## LOC100282706 (Proteasome subunit alpha type), Zea mays

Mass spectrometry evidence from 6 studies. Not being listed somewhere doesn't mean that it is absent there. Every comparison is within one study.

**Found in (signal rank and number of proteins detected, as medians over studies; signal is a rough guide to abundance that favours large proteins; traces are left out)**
root (Zea mays with Herbaspirillum seropedicae) — #240 of 1000 (1 study)
root — #260 of 1000 (3 studies, 130 to 490)
leaf — #470 of 1500 (3 studies, 190 to 560)